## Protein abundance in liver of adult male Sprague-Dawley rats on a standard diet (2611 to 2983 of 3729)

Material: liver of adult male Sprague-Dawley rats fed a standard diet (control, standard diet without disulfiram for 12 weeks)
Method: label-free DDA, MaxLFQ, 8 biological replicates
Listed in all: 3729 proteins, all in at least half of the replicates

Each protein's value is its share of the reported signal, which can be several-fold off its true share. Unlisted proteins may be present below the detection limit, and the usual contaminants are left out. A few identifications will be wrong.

gene,accession,protein name,amount (ppm)
Ehd2,Q4V8H8,EH domain-containing protein 2,9.3
Sdf4,Q91ZS3,45 kDa calcium-binding protein,9.3
Nup54,P70582,Nuclear pore complex protein Nup54,9.3
Elp1,Q8VHU4,Elongator complex protein 1,9.3
Snap29,Q9Z2P6,Synaptosomal-associated protein 29,9.3
Acbd4,Q6DGF9,Acyl-CoA-binding domain-containing protein 4,9.3
Abracl,D3ZSL2,,9.3
Naa50,D4A5Y6,N-alpha-acetyltransferase 50,9.3
Ndufaf4,Q9NQR8,NADH dehydrogenase [ubiquinone] 1 alpha subcomplex assembly factor 4,9.3
Rxra/Rxrb,Q05343,Retinoic acid receptor RXR-alpha,9.2
Acbd3,Q7TNY6,Golgi resident protein GCP60,9.2
Tiprl,A2VCX1,TIP41-like protein,9.2
F11,A0A0G2K4I9,Coagulation factor XI,9.2
Serpina10,Q62975,Protein Z-dependent protease inhibitor,9.2
Gapvd1,D4A022,GTPase activating protein and VPS9 domains 1,9.2
Usp10,Q3KR59,Ubiquitin carboxyl-terminal hydrolase 10,9.2
Washc1,B2RYF7,WASH complex subunit 1,9.1
Sdc1,P26260,Syndecan-1,9.1
Sil1,Q6P6S4,Nucleotide exchange factor SIL1,9.1
Lias,Q5XIH4,"Lipoyl synthase, mitochondrial",9.1
Grsf1,A0A0G2JTY6,G-rich sequence factor 1,9.1
Ppp6c,Q64620,Serine/threonine-protein phosphatase 6 catalytic subunit,9.1
Ube3c,D3ZHB7,Ubiquitin-protein ligase E3C,9.1
Stxbp3,Q99PV2,Syntaxin binding protein 3,9.1
Thtpa,Q8CGV7,Thiamine-triphosphatase,9.1
Nsun2,D4A3S8,tRNA (cytosine(34)-C(5))-methyltransferase,9.1
Mapre2,Q3B8Q0,Microtubule-associated protein RP/EB family member 2,9.1
Aamdc,D3ZZQ4,Mth938 domain-containing protein,9.1
Cog7,Q3T1G7,Conserved oligomeric Golgi complex subunit 7,9
Khdrbs1,Q91V33,"KH domain-containing, RNA-binding, signal transduction-associated protein 1",9
Nudt14,D4A1D4,Uridine diphosphate glucose pyrophosphatase NUDT14,9
Gatd1,D3ZVI9,Glutamine amidotransferase-like class 1 domain-containing protein 1,9
Lig3,A0A096MKE9,DNA ligase,9
Stx4,Q08850,Syntaxin-4,9
Lzic,Q5PQN7,Protein LZIC,9
Gpld1,Q8R2H5,Phosphatidylinositol-glycan-specific phospholipase D,9
Pygb,P53534,"Glycogen phosphorylase, brain form",9
Mt-nd1,P03889,NADH-ubiquinone oxidoreductase chain 1,9
Arhgef1,Q9Z1I6,Rho guanine nucleotide exchange factor 1,9
Cnot1,G3V7M0,"CCR4-NOT transcription complex, subunit 1",8.9
Prpf6,A1A5S1,Pre-mRNA-processing factor 6,8.9
Rab35,Q5U316,Ras-related protein Rab-35,8.9
Yipf5,Q5XID0,Protein YIPF5,8.9
Gnl1,Q6MG06,Guanine nucleotide-binding protein-like 1,8.9
Tbl1xr1,D3ZNF4,F-box-like/WD repeat-containing protein TBL1XR1,8.9
Hpn,Q05511,Serine protease hepsin,8.9
Otulin,B0BMY6,ubiquitinyl hydrolase 1,8.9
Seh1l,D4A3X0,,8.8
Sumo1,Q5I0H3,Small ubiquitin-related modifier 1,8.8
Slc25a46,Q5EB62,Mitochondrial outer membrane protein SLC25A46,8.8
Fdft1,Q02769,Squalene synthase,8.8
Scamp1,P56603,Secretory carrier-associated membrane protein 1,8.8
C8g,D3ZPI8,Complement C8 gamma chain,8.8
Vps36,P0C0A2,Vacuolar protein-sorting-associated protein 36,8.8
Lrrfip1,Q66HF9,Leucine-rich repeat flightless-interacting protein 1,8.8
Nisch,Q4G017,Nischarin,8.8
Aamp,G3V7V2,"Angio-associated, migratory cell protein",8.8
Phkb,Q5RKH5,Phosphorylase b kinase regulatory subunit,8.7
Anxa7,Q6IRJ7,Annexin,8.7
Angptl3,F7FHP0,Angiopoietin-related protein 3,8.7
Phactr4,M0R7T1,Phosphatase and actin regulator,8.7
Luc7l3,D3ZFB2,Luc7-like protein,8.7
Stx5,Q08851,Syntaxin-5,8.7
Lyrm7,B4F7A1,Complex III assembly factor LYRM7,8.7
Rufy3,A0A0G2K6A9,RUN and FYVE domain containing 3,8.7
Pts,P27213,6-pyruvoyl tetrahydrobiopterin synthase,8.6
Cfhr1,Q5I0M3,Complement component factor h-like 1,8.6
Aif1,P55009,Allograft inflammatory factor 1,8.6
Sphk2,Q6AYB2,,8.6
Cox17,Q76MV3,Cytochrome c oxidase copper chaperone,8.6
Necap1,P69682,Adaptin ear-binding coat-associated protein 1,8.6
Kpna4,Q56R17,Importin subunit alpha,8.6
Adrm1,Q9JMB5,Proteasomal ubiquitin receptor ADRM1,8.6
Ogfr,Q9QXY4,Opioid growth factor receptor,8.6
Rab21,Q6AXT5,Ras-related protein Rab-21,8.5
Arpin,D4A1B2,Arpin,8.5
Casp3,P55213,Caspase-3,8.5
Pnn,D3ZAY8,Pinin,8.5
Slc43a1,F7FL53,Solute carrier family 43 member 1,8.5
Dag1,F1M8K0,Dystroglycan 1,8.5
Ube2z,Q3B7D1,Ubiquitin-conjugating enzyme E2 Z,8.5
Map7,A0A0G2KB52,Microtubule-associated protein 7,8.5
Mrpl50,D3ZYL4,,8.5
Golph3,Q9ERE4,Golgi phosphoprotein 3,8.5
Snx12,D4A719,Sorting nexin 12,8.4
Atp6v1c1,Q5FVI6,V-type proton ATPase subunit C 1,8.4
Ndufaf1,F1LWG4,"Complex I intermediate-associated protein 30, mitochondrial",8.4
Dennd10,F1LNS2,DENN domain containing 10,8.4
Rheb,Q62639,GTP-binding protein Rheb,8.4
Rnf2/Ring1,Q4KLY4,E3 ubiquitin-protein ligase RING2,8.4
Mrpl11,Q5XIE3,Large ribosomal subunit protein uL11m,8.4
Osbpl8,A0A0G2JXN8,Oxysterol-binding protein,8.4
Ppp1r12a,Q10728,Protein phosphatase 1 regulatory subunit 12A,8.4
Aup1,A1L134,Lipid droplet-regulating VLDL assembly factor AUP1,8.4
Col4a2,F1M6Q3,Collagen type IV alpha 2 chain,8.3
Csnk1a1,P97633,Casein kinase I isoform alpha,8.3
Fam107b,Q5U4F3,Protein FAM107B,8.3
Rtca,Q68FS8,RNA 3'-terminal phosphate cyclase,8.3
Gopc,B4F775,Golgi-associated PDZ and coiled-coil motif-containing protein,8.3
Uqcc4,D4ACY1,Ubiquinol-cytochrome c reductase complex assembly factor 4,8.3
Fmc1,Q4G012,Protein FMC1 homolog,8.3
LOC100360095,D3ZIF6,Urinary protein 4,8.3
Fam50a,G3V9M8,"Family with sequence similarity 50, member A",8.2
Zfp326,A0A0G2K9Y9,DBIRD complex subunit ZNF326,8.2
Mtfp1,Q5XIG9,,8.2
Tpk1,B5DEJ6,Thiamine pyrophosphokinase,8.2
Hnf4a,P22449,Hepatocyte nuclear factor 4-alpha,8.2
Rnaset2,D3ZCH6,Ribonuclease T2,8.2
Lims2,A0A0G2KAE1,LIM and senescent cell antigen-like-containing domain protein,8.2
Chkb,O54783,Choline/ethanolamine kinase,8.2
Endog,Q3V5X8,,8.2
Bcas2,B5DFM8,Pre-mRNA-splicing factor SPF27,8.1
Mrps27,D4A3E8,Small ribosomal subunit protein mS27,8.1
Cutc,D4A6T5,Copper homeostasis protein cutC homolog,8.1
Cnp,P13233,"2',3'-cyclic-nucleotide 3'-phosphodiesterase",8.1
Necap2,Q6P756,Adaptin ear-binding coat-associated protein 2,8.1
Dnajb1,B0K030,"DnaJ (Hsp40) homolog, subfamily B, member 1 (Predicted), isoform CRA_b",8.1
Myh10,Q9JLT0,Myosin-10,8.1
Fndc3a,D3ZEA0,Fibronectin type III domain containing 3a,8.1
Stx7,O70257,Syntaxin-7,8.1
Gtf2i,Q5U2Y1,General transcription factor II-I,8.1
Ppfibp1,A0A0G2K781,PPFIA binding protein 1,8.1
Oxa1l,D3ZRH1,"OXA1L, mitochondrial inner membrane protein",8.1
Mrpl39,M0R6J0,Large ribosomal subunit protein mL39,8.1
Ldlr,P35952,Low-density lipoprotein receptor,8
Lancl2,Q68FQ9,LanC-like protein 2,8
Rad50,Q9JIL8,DNA repair protein RAD50,8
Atp6v0a1,P25286,V-type proton ATPase 116 kDa subunit a 1,8
Huwe1,A0A0G2JVW5,"HECT, UBA and WWE domain containing E3 ubiquitin protein ligase 1",8
Epm2a,Q91XQ2,Laforin,8
Nubpl,D3ZFQ3,Iron-sulfur cluster transfer protein NUBPL,8
Srrm1,B2RYB3,Serine/arginine repetitive matrix protein 1,8
Larp7,Q5XI01,La-related protein 7,8
Rab8b,P70550,Ras-related protein Rab-8B,8
Ppm1g,F1LNI5,Protein phosphatase 1G,8
Smarca2,A0A0G2JUS4,"SWI/SNF related, matrix associated, actin dependent regulator of chromatin, subfamily a, member 2",8
Manba,Q4FZV0,Beta-mannosidase,8
Tpd52,A0A0G2K865,Tumor protein D52,7.9
Mmgt1,B5DF51,ER membrane protein complex subunit 5,7.9
Mrps7,Q5I0K8,Small ribosomal subunit protein uS7m,7.9
Ccdc167,D3ZGM5,Coiled-coil domain-containing protein 167,7.9
Rela,Q7TQN4,Transcription factor p65,7.9
Trim14,B2RYH2,Trim14 protein,7.9
Casp7,O88550,,7.9
Hsd17b7,Q62904,3-keto-steroid reductase/17-beta-hydroxysteroid dehydrogenase 7,7.9
Slc25a4,Q05962,ADP/ATP translocase 1,7.9
Mapk14,P70618,Mitogen-activated protein kinase 14,7.9
Man1a2,D3ZR49,"alpha-1,2-Mannosidase",7.9
Steap3,Q5RKL5,Metalloreductase STEAP3,7.9
Nckap1,P55161,Nck-associated protein 1,7.8
Epb42,B5DF57,,7.8
Wdr91,B2RYI0,WD repeat-containing protein 91,7.8
Mecp2,Q00566,Methyl-CpG-binding protein 2,7.8
Bnip1,Q8VHI8,Vesicle transport protein SEC20,7.8
Tfcp2,G3V969,Transcription factor CP2,7.8
Igbp1,O08836,Immunoglobulin-binding protein 1,7.8
Erg28,D3ZBN4,Ergosterol biosynthesis 28 homolog,7.8
Ccdc124,D3ZUL1,Coiled-coil domain containing 124,7.8
Tomm7,D3ZMR1,Mitochondrial import receptor subunit TOM7 homolog,7.7
Fam114a1,D4A777,"Family with sequence similarity 114, member A1",7.7
Ggact,Q4KM86,Gamma-glutamylaminecyclotransferase,7.7
Srsf11,A0A0G2QC38,Serine and arginine rich splicing factor 11,7.7
Eif2b4,Q63186,Translation initiation factor eIF2B subunit delta,7.7
AC139642.2,F1M6L8,Uncharacterized protein,7.7
Dhrs11,G3V978,Dehydrogenase/reductase SDR family member 11,7.7
Hypk,F1M8A5,,7.7
Zw10,Q4V8C2,Centromere/kinetochore protein zw10 homolog,7.7
Ergic3,D3ZU83,Endoplasmic reticulum-Golgi intermediate compartment protein,7.7
Nap1l1,Q9Z2G8,Nucleosome assembly protein 1-like 1,7.7
Ccdc90b,Q4V897,"Coiled-coil domain-containing protein 90B, mitochondrial",7.6
Pds5b,Q6TRW4,Sister chromatid cohesion protein PDS5 homolog B,7.6
Srsf10,Q4KM38,Serine/arginine-rich splicing factor 10,7.6
Aifm2,D4AA14,Ferroptosis suppressor protein 1,7.6
Tcof1,D4A206,Treacle ribosome biogenesis factor 1,7.6
Ciao3,Q5BK18,Cytosolic iron-sulfur assembly component 3,7.6
Tmem38b,Q68FV1,Trimeric intracellular cation channel type B,7.6
Eif2b5,Q64350,Translation initiation factor eIF2B subunit epsilon,7.5
Kif1b,O88658,Kinesin-like protein KIF1B,7.5
Cybb,Q9ERL1,NADPH oxidase 2,7.5
Itm2b,Q5XIE8,Integral membrane protein 2B,7.5
Ubqln2,D4AA63,Ubiquilin 2,7.5
Erlec1,D3ZF97,Endoplasmic reticulum lectin,7.5
Ppig,O55035,Peptidyl-prolyl cis-trans isomerase G,7.5
Abhd6,Q5XI64,Monoacylglycerol lipase ABHD6,7.5
Spryd7,Q5M7T2,SPRY domain-containing protein 7,7.5
Golga3,D3ZLD5,Golgin A3,7.5
Zc3h15,Q6U6G5,Zinc finger CCCH domain-containing protein 15,7.4
Zc3h18,Q6TQE1,Zinc finger CCCH domain-containing protein 18,7.4
Slc31a1,Q9JK41,High affinity copper uptake protein 1,7.4
Agfg1,Q4KLH5,Arf-GAP domain and FG repeat-containing protein 1,7.4
Arih1,D3ZXL1,E3 ubiquitin-protein ligase ARIH1,7.4
Nasp,Q66HD3,Nuclear autoantigenic sperm protein,7.4
Sart3,D3ZAS8,"Spliceosome associated factor 3, U4/U6 recycling protein",7.4
Rbm10,P70501,RNA-binding protein 10,7.4
Rac2,Q5U1Y2,small monomeric GTPase,7.4
Micu1,Q6P6Q9,"Calcium uptake protein 1, mitochondrial",7.4
Gcc2,D3ZZL9,GRIP and coiled-coil domain-containing protein 2,7.4
Oxsr1,D3ZUC9,Serine/threonine-protein kinase OSR1,7.4
Cdipt,P70500,CDP-diacylglycerol--inositol 3-phosphatidyltransferase,7.3
Acot4,D3ZIQ1,Acyl-CoA thioesterase 4,7.3
Insr,P15127,Insulin receptor,7.3
Snrpf,D4AAT4,Small nuclear ribonucleoprotein F,7.3
Nr3c1,P06536,Glucocorticoid receptor,7.3
Col6a6,D3ZL10,Collagen type VI alpha 6 chain,7.3
Akr1c3l1,F1LU12,Aldo-keto reductase family 1 member C3-like 1,7.3
Mrpl1,A0A0G2JWU3,Large ribosomal subunit protein uL1m,7.3
Ifgga2l1,Q5FVQ6,Interferon-gamma-inducible GTPase Ifgga3 protein,7.3
Thumpd1,A0A0G2JZB6,THUMP domain containing 1,7.3
Yes1/Fyn,F1LM93,Tyrosine-protein kinase Yes,7.3
Cmc1,D3ZTN2,C-x(9)-C motif containing 1,7.3
Nudt6,P70563,Nucleoside diphosphate-linked moiety X motif 6,7.2
Pld4,G3V904,"Phospholipase D family, member 4",7.2
Sugct,Q68FU4,Succinyl-CoA:glutarate CoA-transferase,7.2
Ppp3ca/Ppp3cb,P63329,Protein phosphatase 3 catalytic subunit alpha,7.2
Ndufaf2,A0A0G2JZF6,NADH:ubiquinone oxidoreductase complex assembly factor 2,7.2
Dpp9,M0R781,dipeptidyl-peptidase IV,7.2
Bcap29,Q5XIU4,B-cell receptor-associated protein,7.2
Pafah1b3,O35263,Platelet-activating factor acetylhydrolase IB subunit alpha1,7.2
Efr3a,D4ADS9,Protein EFR3 homolog A,7.2
Cbx1,D4A3T3,Chromobox 1,7.2
Des,P48675,Desmin,7.2
Lsm14a,A0A0G2JUK2,LSM14A mRNA processing body assembly factor,7.1
Plrg1,Q9WUC8,Pleiotropic regulator 1,7.1
Rae1,Q3SWS8,mRNA export factor,7.1
Lman2l,F7F3Z1,"Lectin, mannose-binding 2-like",7.1
Atg3,Q6AZ50,Ubiquitin-like-conjugating enzyme ATG3,7.1
Tp53rkb,D3ZCD7,non-specific serine/threonine protein kinase,7.1
Lratd2,D3ZV96,LRAT domain containing 2,7.1
Spart,E9PT90,Spartin,7.1
Mrps17,D3ZTR1,,7.1
Tpm2,P58775,Tropomyosin beta chain,7.1
Lmo7,A0A0G2K174,LIM domain 7,7
Nup50,O08587,Nuclear pore complex protein Nup50,7
Nup62,P17955,Nuclear pore glycoprotein p62,7
Hpgds,O35543,Hematopoietic prostaglandin D synthase,7
Wasf2,E9PTF9,,7
Smap1,M0RC57,Small ArfGAP 1,7
Wbp2,Q8R478,WW domain-binding protein 2,7
Pik3r4,P0C0R5,Phosphoinositide 3-kinase regulatory subunit 4,7
Pgpep1,Q76IC5,Pyroglutamyl-peptidase 1,7
Fip1l1,Q5U317,Pre-mRNA 3'-end-processing factor FIP1,7
A0A0G2K8X3,A0A0G2K8X3,,7
Smarcd2,O54772,SWI/SNF-related matrix-associated actin-dependent regulator of chromatin subfamily D member 2,7
Mrps35,D4A9Z6,Mitochondrial ribosomal protein S35,6.9
Rdh14,D3ZUY0,Retinol dehydrogenase 14,6.9
Gna13,Q6Q7Y5,Guanine nucleotide-binding protein subunit alpha-13,6.9
Lin7c,Q792I0,Protein lin-7 homolog C,6.9
Abhd16a,Q6MG55,Phosphatidylserine lipase ABHD16A,6.9
A0A0G2K3V4,A0A0G2K3V4,,6.9
Ptprd,M0RB22,,6.9
Pglyrp2,M0R485,Peptidoglycan recognition protein 2,6.9
Mrpl15,A0A0G2K9B4,Mitochondrial ribosomal protein L15,6.8
Vps25,P0C0A1,Vacuolar protein-sorting-associated protein 25,6.8
Stambp,Q8R424,STAM-binding protein,6.8
Idi1,O35760,Isopentenyl-diphosphate Delta-isomerase 1,6.8
Dpm3,D3ZIJ5,Dolichol-phosphate mannosyltransferase subunit 3,6.8
Esyt2,D3ZJ32,Extended synaptotagmin-2,6.8
Glb1l,B1WBS6,"Galactosidase, beta 1-like",6.8
Tbc1d13,D4AEG7,TBC1 domain family member 13,6.8
Ist1,Q568Z6,IST1 homolog,6.8
Tbcel,Q5PQJ7,Tubulin-specific chaperone cofactor E-like protein,6.8
Alg5,Q4QQS6,,6.8
Abcf2,A0A096MIV5,ATP binding cassette subfamily F member 2,6.8
Commd9,Q3MIE7,COMM domain containing 9,6.7
Pex6,P54777,Peroxisomal ATPase PEX6,6.7
Dis3l2,D3ZIL9,DIS3-like exonuclease 2,6.7
Rbpms2,B5DFF2,"RNA binding protein, mRNA processing factor 2",6.7
Paip1,D3ZZF8,Poly(A) binding protein interacting protein 1,6.7
Rusf1,Q499P8,RUS family member 1,6.7
Unc45a,Q32PZ3,Protein unc-45 homolog A,6.7
Abhd12,Q6AYT7,Lysophosphatidylserine lipase ABHD12,6.7
Acmsd,Q8R5M5,2-amino-3-carboxymuconate-6-semialdehyde decarboxylase,6.7
Eloa,Q63187,Elongin-A,6.7
Msi2,F1LWE6,Musashi RNA-binding protein 2,6.7
Dab2,O88797,Disabled homolog 2,6.7
Chmp3,Q8CGS4,Charged multivesicular body protein 3,6.7
Nup133,D3Z8B2,Nuclear pore complex protein Nup133,6.7
Ddx23,G3V9M1,RNA helicase,6.7
Parp10,D3ZZ94,Poly [ADP-ribose] polymerase,6.7
Dpysl3,Q62952,Dihydropyrimidinase-related protein 3,6.6
Gfap,P47819,Glial fibrillary acidic protein,6.6
Jak1,G3V9W2,Tyrosine-protein kinase,6.6
Faf1,Q924K2,FAS-associated factor 1,6.6
F10,Q63207,Coagulation factor X,6.6
Rbm15,M0R3Z8,RNA-binding protein 15,6.6
Rbm17,Q6AY02,Splicing factor 45,6.6
Abcf3,Q66H39,ATP-binding cassette sub-family F member 3,6.6
Mrpl13,Q5XFW4,Mitochondrial ribosomal protein L13,6.6
Pcdh1,A0A0G2K6T9,Protocadherin 1,6.6
Vasp,F7EWC1,Vasodilator-stimulated phosphoprotein,6.6
Zc3hav1,Q8K3Y6,Zinc finger CCCH-type antiviral protein 1,6.5
Timm23,O35093,Mitochondrial import inner membrane translocase subunit Tim23,6.5
Plbd2,Q4QQW8,Putative phospholipase B-like 2,6.5
Emc10,Q6AYH6,ER membrane protein complex subunit 10,6.5
Uqcc2,B5DFN3,Ubiquinol-cytochrome-c reductase complex assembly factor 2,6.5
Rnf213,F1M0R1,Ring finger protein 213,6.5
Mrpl53,B2RYW4,Large ribosomal subunit protein mL53,6.5
Tmem135,Q5U4F4,Transmembrane protein 135,6.5
Sart1,Q5XIW8,U4/U6.U5 tri-snRNP-associated protein 1,6.5
Hmgb3,B0BN99,High mobility group protein B3,6.5
Smarce1,Q56A18,SWI/SNF-related matrix-associated actin-dependent regulator of chromatin subfamily E member 1,6.5
Mtus1,Q6IMY1,Microtubule-associated tumor suppressor 1 homolog,6.5
Etfrf1,D4AD58,Electron transfer flavoprotein regulatory factor 1,6.5
Nfib,O70186,Nuclear factor 1,6.4
Gatad2b,Q4V8E1,GATA zinc finger domain containing 2B,6.4
Sh3bgrl2,A0A0G2K8I0,SH3 domain-binding glutamic acid-rich-like protein,6.4
Ears2,M0RAI4,"Nondiscriminating glutamyl-tRNA synthetase EARS2, mitochondrial",6.4
Eif4ebp2,Q497A9,,6.4
Nt5c2,D3ZMY7,Cytosolic purine 5'-nucleotidase,6.4
Cyp20a1,Q6P7D4,Cytochrome P450 20A1,6.4
Zfr,Q562A2,Zinc finger RNA-binding protein,6.4
Rad21,Q4KLH7,,6.4
Hbq1,D4A021,,6.4
Sumf2,Q5BK78,Inactive C-alpha-formylglycine-generating enzyme 2,6.4
Hcls1,Q68FX4,Hematopoietic lineage cell-specific protein,6.4
Hspb8,Q9EPX0,Heat shock protein beta-8,6.4
Sema4g,D4A6G2,Semaphorin-4G,6.4
Supv3l1,Q5EBA1,"ATP-dependent RNA helicase SUPV3L1, mitochondrial",6.3
Ubfd1,Q3MIF1,Ubiquitin domain-containing protein UBFD1,6.3
Ufsp2,Q5XIB4,Ufm1-specific protease 2,6.3
Gpc4,Q642B0,Glypican 4,6.3
Masp1,Q8CHN8,Mannan-binding lectin serine protease 1,6.3
Znrd2,D3ZG88,Zinc ribbon domain containing 2,6.3
Tmem53,A0A0G2K1Q4,Transmembrane protein 53,6.3
Cog2,D3ZT01,Conserved oligomeric Golgi complex subunit 2,6.3
Anp32e,Q5XIE0,Acidic leucine-rich nuclear phosphoprotein 32 family member E,6.2
Mtss1,A0A0G2K2D5,MTSS I-BAR domain containing 1,6.2
Emd,Q63190,Emerin,6.2
Strn3,P58405,Striatin-3,6.2
Slc28a2,Q62773,Sodium/nucleoside cotransporter 2,6.2
Brk1,D3ZUP5,Protein BRICK1,6.2
Hamp,Q99MH3,Hepcidin,6.2
Rragc,Q0D2L6,Ras-related GTP-binding protein,6.2
Atp6v1d,Q6P503,V-type proton ATPase subunit D,6.2
Apon,Q5M890,,6.2
Hs1bp3,D4A6D9,HCLS1-binding protein 3,6.2
Tomm20,Q62760,Mitochondrial import receptor subunit TOM20 homolog,6.2
Lamtor3,Q5U204,Ragulator complex protein LAMTOR3,6.2
Tbc1d17,B1H264,,6.2
Stx18,Q68FW4,Syntaxin-18,6.2
Mrps5,D3ZYT2,Small ribosomal subunit protein uS5m,6.1
Celf1,Q4QQT3,CUGBP Elav-like family member 1,6.1
Nudt12,D4A2H8,NAD-capped RNA hydrolase NUDT12,6.1
Lgalsl,B4F7A3,Galectin,6.1
Nek7,D3ZBE5,Serine/threonine-protein kinase Nek7,6.1
Phldb2,D3ZTL3,"Pleckstrin homology-like domain, family B, member 2",6.1
Hdgfl2,Q925G1,Hepatoma-derived growth factor-related protein 2,6.1
Hpcal1,P62749,Hippocalcin-like protein 1,6
Ppme1,Q4FZT2,Protein phosphatase methylesterase 1,6
Ubxn7,M0R9B9,UBX domain-containing protein 7,6
Pcnp,Q7TP40,PEST proteolytic signal-containing nuclear protein,6
Tmem176b,Q925D4,Transmembrane protein 176B,6
Acot7,Q64559,Cytosolic acyl coenzyme A thioester hydrolase,6
Xrcc5,G3V817,X-ray repair cross-complementing protein 5,6
Tbcc,B2GUZ7,Tubulin folding cofactor C,6
Xrcc6,Q6AZ64,X-ray repair cross-complementing protein 6,6
C8b,P55314,Complement component C8 beta chain,6
Rcn1,D3ZUB0,Reticulocalbin-1,6
Rbm47,Q66H68,RNA-binding protein 47,6
Tsnax,Q9JHB5,Translin-associated protein X,6
Srp14,B2RYW7,Signal recognition particle 14 kDa protein,6
Dnajb2,B2RYA8,LOC689593 protein,6
Commd5,Q9ERR2,COMM domain-containing protein 5,6
Isyna1,Q6AYK3,Inositol-3-phosphate synthase 1,5.9
Ddx18,Q5XHY0,ATP-dependent RNA helicase,5.9
Amfr,A0A0G2K437,E3 ubiquitin-protein ligase AMFR,5.9
Ncbp1,Q56A27,Nuclear cap-binding protein subunit 1,5.9
Gng10,Q3KRE3,Guanine nucleotide-binding protein subunit gamma,5.9
Trim5,Q6AYT1,Tripartite motif-containing 5,5.9
Fam210b,B2RYM8,,5.9
Glyr1,Q5RKH0,Cytokine-like nuclear factor N-PAC,5.9
Exoc4,Q62824,Exocyst complex component 4,5.9
Vps28,B5DEN9,Vacuolar protein sorting-associated protein 28 homolog,5.9